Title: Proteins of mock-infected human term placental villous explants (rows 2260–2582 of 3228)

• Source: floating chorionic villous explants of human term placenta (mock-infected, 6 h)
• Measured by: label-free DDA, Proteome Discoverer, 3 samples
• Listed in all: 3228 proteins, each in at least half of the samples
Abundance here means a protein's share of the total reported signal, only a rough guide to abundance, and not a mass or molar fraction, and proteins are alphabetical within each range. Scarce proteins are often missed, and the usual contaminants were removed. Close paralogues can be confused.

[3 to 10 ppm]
gene name,protein
AAAS,Aladin
ABCB8,Mitochondrial potassium channel ATP-binding subunit
ACAT2,"Acetyl-CoA acetyltransferase, cytosolic"
ACBD3,Golgi resident protein GCP60
ACP2,Lysosomal acid phosphatase
ADAM10,Disintegrin and metalloproteinase domain-containing protein 10
ADAMTS4,A disintegrin and metalloproteinase with thrombospondin motifs 4
ADGRG1,Adhesion G-protein coupled receptor G1
ADGRL2,Adhesion G protein-coupled receptor L2
ADPRS,ADP-ribosylhydrolase ARH3
ADSL,Adenylosuccinate lyase
AGPS,"Alkyldihydroxyacetonephosphate synthase, peroxisomal"
AHCTF1,Protein ELYS
AHSA1,Activator of 90 kDa heat shock protein ATPase homolog 1
ALDH2,"Aldehyde dehydrogenase, mitochondrial"
ALDH5A1,"Succinate-semialdehyde dehydrogenase, mitochondrial"
ALG11,"GDP-Man:Man(3)GlcNAc(2)-PP-Dol alpha-1,2-mannosyltransferase"
ALG12,"Dol-P-Man:Man(7)GlcNAc(2)-PP-Dol alpha-1,6-mannosyltransferase"
ALG9,"Alpha-1,2-mannosyltransferase ALG9"
AMPD2,AMP deaminase 2
ARFGAP1,ADP-ribosylation factor GTPase-activating protein 1
ARFGEF2,Brefeldin A-inhibited guanine nucleotide-exchange protein 2
ARHGEF12,Rho guanine nucleotide exchange factor 12
ARHGEF7,Rho guanine nucleotide exchange factor 7
ARID3A,AT-rich interactive domain-containing protein 3A
ARL15,ADP-ribosylation factor-like protein 15
ARL3,ADP-ribosylation factor-like protein 3
ATAD3B,ATPase family AAA domain-containing protein 3B
ATG7,Ubiquitin-like modifier-activating enzyme ATG7
ATOX1,Copper transport protein ATOX1
ATP6V1D,V-type proton ATPase subunit D
AUP1,Lipid droplet-regulating VLDL assembly factor AUP1
B4GALT1,"Beta-1,4-galactosyltransferase 1"
BACC1,BPTF-associated chromatin complex component 1
BCL2L13,Bcl-2-like protein 13
BPNT1,"3'(2'),5'-bisphosphate nucleotidase 1"
C8orf82,UPF0598 protein C8orf82
CAD,Multifunctional protein CAD
CALHM5,Calcium homeostasis modulator protein 5
CARS1,"Cysteine--tRNA ligase, cytoplasmic"
CASK,Peripheral plasma membrane protein CASK
CCDC90B,"Coiled-coil domain-containing protein 90B, mitochondrial"
CD14,Monocyte differentiation antigen CD14
CD2BP2,CD2 antigen cytoplasmic tail-binding protein 2
CD34,Hematopoietic progenitor cell antigen CD34
CD46,Membrane cofactor protein
CDC42BPG,Serine/threonine-protein kinase MRCK gamma
CDH13,Cadherin-13
CDK2,Cyclin-dependent kinase 2
CHMP2A,Charged multivesicular body protein 2a
CHTOP,Chromatin target of PRMT1 protein
CLASP1,CLIP-associating protein 1
CLMN,Calmin
CLPB,Mitochondrial disaggregase
CLPP,"ATP-dependent Clp protease proteolytic subunit, mitochondrial"
CLTCL1,Clathrin heavy chain 2
CNBP,CCHC-type zinc finger nucleic acid binding protein
COA6,Cytochrome c oxidase assembly factor 6 homolog
COPG2,Coatomer subunit gamma-2
COPS5,COP9 signalosome complex subunit 5
COPS6,COP9 signalosome complex subunit 6
COX4I2,"Cytochrome c oxidase subunit 4 isoform 2, mitochondrial"
CPD,Carboxypeptidase D
CPSF2,Cleavage and polyadenylation specificity factor subunit 2
CRISPLD2,Cysteine-rich secretory protein LCCL domain-containing 2
CRMP1,Dihydropyrimidinase-related protein 1
CRTAP,Cartilage-associated protein
CSTB,Cystatin-B
CUL4B,Cullin-4B
CYBC1,Cytochrome b-245 chaperone 1
DARS2,"Aspartate--tRNA ligase, mitochondrial"
DFFA,DNA fragmentation factor subunit alpha
DHRS4,Dehydrogenase/reductase SDR family member 4
DNAJA3,"DnaJ homolog subfamily A member 3, mitochondrial"
DNMT1,DNA (cytosine-5)-methyltransferase 1
DNPH1,5-hydroxymethyl-dUMP N-hydrolase
DOCK7,Dedicator of cytokinesis protein 7
DRG1,Developmentally-regulated GTP-binding protein 1
DYNC1LI1,Cytoplasmic dynein 1 light intermediate chain 1
EIF1B,Eukaryotic translation initiation factor 1b
EIF2AK2,"Interferon-induced, double-stranded RNA-activated protein kinase"
EIF3J,Eukaryotic translation initiation factor 3 subunit J
ELMO1,Engulfment and cell motility protein 1
EMC4,ER membrane protein complex subunit 4
ENO2,Gamma-enolase
EPHB4,Ephrin type-B receptor 4
EPHX1,Epoxide hydrolase 1
EXOC3,Exocyst complex component 3
F3,Tissue factor
F9,Coagulation factor IX
FAM114A1,Protein NOXP20
FAM83H,Protein FAM83H
FAM91A1,Protein FAM91A1
FCGR1A,High affinity immunoglobulin gamma Fc receptor I
FHIP2A,FHF complex subunit HOOK interacting protein 2A
FKBP5,Peptidyl-prolyl cis-trans isomerase FKBP5
FKBP9,Peptidyl-prolyl cis-trans isomerase FKBP9
FURIN,Furin
GALT,Galactose-1-phosphate uridylyltransferase
GATD1,Glutamine amidotransferase-like class 1 domain-containing protein 1
GDPD5,Glycerophosphodiester phosphodiesterase domain-containing protein 5
GIPC1,PDZ domain-containing protein GIPC1
GIT1,ARF GTPase-activating protein GIT1
GLRX3,Glutaredoxin-3
GMPS,GMP synthase [glutamine-hydrolyzing]
GNS,N-acetylglucosamine-6-sulfatase
GOSR2,Golgi SNAP receptor complex member 2
GPC4,Glypican-4
GPS1,COP9 signalosome complex subunit 1
GPX7,Glutathione peroxidase 7
GRHL2,Grainyhead-like protein 2 homolog
GRIP1,Glutamate receptor-interacting protein 1
GSDME,Gasdermin-E
GTF2I,General transcription factor II-I
GUK1,Guanylate kinase
H1-1,Histone H1.1
HARS2,"Histidine--tRNA ligase, mitochondrial"
HEXA,Beta-hexosaminidase subunit alpha
HPCAL1,Hippocalcin-like protein 1
HSD17B8,(3R)-3-hydroxyacyl-CoA dehydrogenase
HSP90AB4P,Putative heat shock protein HSP 90-beta 4
HTATIP2,Protein HTATIP2
HTATSF1,17S U2 SnRNP complex component HTATSF1
IAH1,Isoamyl acetate-hydrolyzing esterase 1 homolog
IGFBP3,Insulin-like growth factor-binding protein 3
IK,Protein Red
ITPR1,"Inositol 1,4,5-trisphosphate-gated calcium channel ITPR1"
JCAD,Junctional cadherin 5-associated protein
LAMB4,Laminin subunit beta-4
LAMTOR1,Ragulator complex protein LAMTOR1
LAMTOR5,Ragulator complex protein LAMTOR5
LMO7,LIM domain only protein 7
LPCAT1,Lysophosphatidylcholine acyltransferase 1
LPL,Lipoprotein lipase
LRRFIP2,Leucine-rich repeat flightless-interacting protein 2
LSM1,U6 snRNA-associated Sm-like protein LSm1
LSM2,U6 snRNA-associated Sm-like protein LSm2
LSM8,U6 snRNA-associated Sm-like protein LSm8
LTBP4,Latent-transforming growth factor beta-binding protein 4
MAN2B1,Lysosomal alpha-mannosidase
MAP1B,Microtubule-associated protein 1B
MAPRE3,Microtubule-associated protein RP/EB family member 3
MAPT,Microtubule-associated protein tau
MARK2,Serine/threonine-protein kinase MARK2
MCCC1,"Methylcrotonoyl-CoA carboxylase subunit alpha, mitochondrial"
MCM3AP,Germinal-center associated nuclear protein
MCM5,DNA replication licensing factor MCM5
MCM6,DNA replication licensing factor MCM6
MCU,"Calcium uniporter protein, mitochondrial"
MECP2,Methyl-CpG-binding protein 2
METAP1,Methionine aminopeptidase 1
MFAP1,Microfibrillar-associated protein 1
MFF,Mitochondrial fission factor
MOSPD2,Motile sperm domain-containing protein 2
MOV10,Helicase MOV-10
MRE11,Double-strand break repair protein MRE11
MRPL4,Large ribosomal subunit protein uL4m
MRPL46,Large ribosomal subunit protein mL46
MRPS9,Small ribosomal subunit protein uS9m
MSI2,RNA-binding protein Musashi homolog 2
MTX1,Metaxin-1
MYO5B,Unconventional myosin-Vb
NADK2,"NAD kinase 2, mitochondrial"
NCBP1,Nuclear cap-binding protein subunit 1
NDC1,Nucleoporin NDC1
NDEL1,Nuclear distribution protein nudE-like 1
NECAP2,Adaptin ear-binding coat-associated protein 2
NEK9,Serine/threonine-protein kinase Nek9
NELFB,Negative elongation factor B
NFKB1,Nuclear factor NF-kappa-B p105 subunit
NFS1,Cysteine desulfurase
NIBAN1,Protein Niban 1
NIT1,Deaminated glutathione amidase
NME3,Nucleoside diphosphate kinase 3
NOP10,H/ACA ribonucleoprotein complex subunit 3
NQO2,Ribosyldihydronicotinamide dehydrogenase [quinone]
NRBP1,Nuclear receptor-binding protein
NUBP2,Cytosolic Fe-S cluster assembly factor NUBP2
NUDT5,ADP-sugar pyrophosphatase
NUFIP2,FMR1-interacting protein NUFIP2
NXF1,Nuclear RNA export factor 1
OCLN,Occludin
OPA3,Optic atrophy 3 protein
OPTN,Optineurin
OXSR1,Serine/threonine-protein kinase OSR1
PAFAH1B3,Platelet-activating factor acetylhydrolase IB subunit alpha1
PANK4,4'-phosphopantetheine phosphatase
PCCB,"Propionyl-CoA carboxylase beta chain, mitochondrial"
PCYT1A,Choline-phosphate cytidylyltransferase A
PDLIM4,PDZ and LIM domain protein 4
PEG3,Paternally-expressed gene 3 protein
PFKP,"ATP-dependent 6-phosphofructokinase, platelet type"
PFN2,Profilin-2
PGAP6,Post-GPI attachment to proteins factor 6
PHLDA2,Pleckstrin homology-like domain family A member 2
PIGK,GPI-anchor transamidase
PIGT,GPI-anchor transamidase component PIGT
PITPNB,Phosphatidylinositol transfer protein beta isoform
PLAC9,Placenta-specific protein 9
PLEKHA7,Pleckstrin homology domain-containing family A member 7
PLEKHF2,Pleckstrin homology domain-containing family F member 2
PLEKHO2,Pleckstrin homology domain-containing family O member 2
PLOD2,"Procollagen-lysine,2-oxoglutarate 5-dioxygenase 2"
PNPLA6,Patatin-like phospholipase domain-containing protein 6
POFUT1,GDP-fucose protein O-fucosyltransferase 1
POGLUT3,Protein O-glucosyltransferase 3
POLR2E,"DNA-directed RNA polymerases I, II, and III subunit RPABC1"
PPBP,Platelet basic protein
PPFIA1,Liprin-alpha-1
PPIH,Peptidyl-prolyl cis-trans isomerase H
PPIL1,Peptidyl-prolyl cis-trans isomerase-like 1
PPP1R14A,Protein phosphatase 1 regulatory subunit 14A
PPP3CB,Serine/threonine-protein phosphatase 2B catalytic subunit beta isoform
PPP5C,Serine/threonine-protein phosphatase 5
PRG2,Bone marrow proteoglycan
PRKRA,Interferon-inducible double-stranded RNA-dependent protein kinase activator A
PRRC2C,Protein PRRC2C
PSG6,Pregnancy-specific beta-1-glycoprotein 6
PSME3,Proteasome activator complex subunit 3
PTGES2,Prostaglandin E synthase 2
PTGS2,Prostaglandin G/H synthase 2
PTK2,Focal adhesion kinase 1
PTPN23,Tyrosine-protein phosphatase non-receptor type 23
PTPRF,Receptor-type tyrosine-protein phosphatase F
QPRT,Nicotinate-nucleotide pyrophosphorylase [carboxylating]
RAB11FIP1,Rab11 family-interacting protein 1
RAB13,Ras-related protein Rab-13
RABGAP1,Rab GTPase-activating protein 1
RAD23A,UV excision repair protein RAD23 homolog A
RBM10,RNA-binding protein 10
RBM12,RNA-binding protein 12
RBM26,RNA-binding protein 26
RBM8A,RNA-binding protein 8A
RDH14,Retinol dehydrogenase 14
RETREG3,Reticulophagy regulator 3
REXO2,"Oligoribonuclease, mitochondrial"
RHEB,GTP-binding protein Rheb
RING1,E3 ubiquitin-protein ligase RING1
RMDN1,Regulator of microtubule dynamics protein 1
RNASET2,Ribonuclease T2
RPE,Ribulose-phosphate 3-epimerase
RPRD1B,Regulation of nuclear pre-mRNA domain-containing protein 1B
SAFB2,Scaffold attachment factor B2
SAR1B,Small COPII coat GTPase SAR1B
SCAF4,SR-related and CTD-associated factor 4
SCAMP1,Secretory carrier-associated membrane protein 1
SDF2L1,Stromal cell-derived factor 2-like protein 1
SDF4,45 kDa calcium-binding protein
SERPINC1,Antithrombin-III
SERPINF1,Pigment epithelium-derived factor
SFXN2,Sideroflexin-2
SGPP1,Sphingosine-1-phosphate phosphatase 1
SH3BGRL2,SH3 domain-binding glutamic acid-rich-like protein 2
SH3PXD2B,SH3 and PX domain-containing protein 2B
SHPK,Sedoheptulokinase
SIN3A,Paired amphipathic helix protein Sin3a
SLC27A4,Long-chain fatty acid transport protein 4
SLC5A6,Sodium-dependent multivitamin transporter
SMPD4,Sphingomyelin phosphodiesterase 4
SNRPC,U1 small nuclear ribonucleoprotein C
SNTB2,Beta-2-syntrophin
SP100,Nuclear autoantigen Sp-100
SPINT2,Kunitz-type protease inhibitor 2
SPTBN5,"Spectrin beta chain, non-erythrocytic 5"
STAT1,Signal transducer and activator of transcription 1-alpha/beta
STAU1,Double-stranded RNA-binding protein Staufen homolog 1
STRA6,Receptor for retinol uptake STRA6
STRN,Striatin
SUMF2,Inactive C-alpha-formylglycine-generating enzyme 2
SUOX,"Sulfite oxidase, mitochondrial"
SUPT6H,Transcription elongation factor SPT6
SYMPK,Symplekin
TACO1,Translational activator of cytochrome c oxidase 1
TAPBP,Tapasin
TBC1D10A,TBC1 domain family member 10A
TCEA1,Transcription elongation factor A protein 1
TFPI,Tissue factor pathway inhibitor
THOC7,THO complex subunit 7
THUMPD1,THUMP domain-containing protein 1
TIAL1,Nucleolysin TIAR
TIMP2,Metalloproteinase inhibitor 2
TLE3,Transducin-like enhancer protein 3
TMA7,Translation machinery-associated protein 7
TMEM209,Transmembrane protein 209
TMF1,TATA element modulatory factor
TMX2,Thioredoxin-related transmembrane protein 2
TMX3,Protein disulfide-isomerase TMX3
TMX4,Thioredoxin-related transmembrane protein 4
TNFAIP8,Tumor necrosis factor alpha-induced protein 8
TOP1MT,"DNA topoisomerase I, mitochondrial"
TP53BP1,TP53-binding protein 1
TPBG,Trophoblast glycoprotein
TRAM1,Translocating chain-associated membrane protein 1
TRIP12,E3 ubiquitin-protein ligase TRIP12
TSPAN9,Tetraspanin-9
TST,Thiosulfate sulfurtransferase
TTC9C,Tetratricopeptide repeat protein 9C
TUBB2B,Tubulin beta-2B chain
TUBG1,Tubulin gamma-1 chain
TWF1,Twinfilin-1
TXN2,"Thioredoxin, mitochondrial"
UBA3,NEDD8-activating enzyme E1 catalytic subunit
UBR4,E3 ubiquitin-protein ligase UBR4
UCHL5,Ubiquitin carboxyl-terminal hydrolase isozyme L5
UFM1,Ubiquitin-fold modifier 1
UNC45A,Protein unc-45 homolog A
UQCR10,Cytochrome b-c1 complex subunit 9
USP10,Ubiquitin carboxyl-terminal hydrolase 10
USP15,Ubiquitin carboxyl-terminal hydrolase 15
VBP1,Prefoldin subunit 3
VGLL3,Transcription cofactor vestigial-like protein 3
VKORC1L1,Vitamin K epoxide reductase complex subunit 1-like protein 1
WASHC2A,WASH complex subunit 2A
WBP11,WW domain-binding protein 11
WDFY1,WD repeat and FYVE domain-containing protein 1
WDR77,Methylosome protein WDR77
XAGE2,X antigen family member 2
XRCC1,DNA repair protein XRCC1
YIPF6,Protein YIPF6
YTHDF2,YTH domain-containing family protein 2
YY1,Transcriptional repressor protein YY1
ZFR,Zinc finger RNA-binding protein
ZNF326,DBIRD complex subunit ZNF326